== Equus caballus IGFBP6 Insulin like growth factor binding protein 6 ==

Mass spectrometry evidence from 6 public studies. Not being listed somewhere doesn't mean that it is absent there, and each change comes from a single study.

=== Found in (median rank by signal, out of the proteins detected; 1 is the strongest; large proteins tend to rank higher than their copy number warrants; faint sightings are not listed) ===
• synovial fluid	rank 92 of 420 (2 studies, 89 to 95)
• superficial digital flexor tendon	rank 500 of 4600 (1 study)
• seminal plasma	rank 180 of 550 (1 study)
• common digital extensor tendon	rank 530 of 3800 (1 study)
• deep digital flexor tendon	rank 620 of 3900 (1 study)
• articular cartilage	rank 820 of 3000 (1 study)

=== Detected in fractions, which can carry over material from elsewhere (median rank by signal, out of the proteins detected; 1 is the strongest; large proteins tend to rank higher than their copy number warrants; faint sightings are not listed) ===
• co-culture, culture medium	rank 120 of 600 (1 study)
• myofibroblasts, culture medium	rank 150 of 610 (1 study)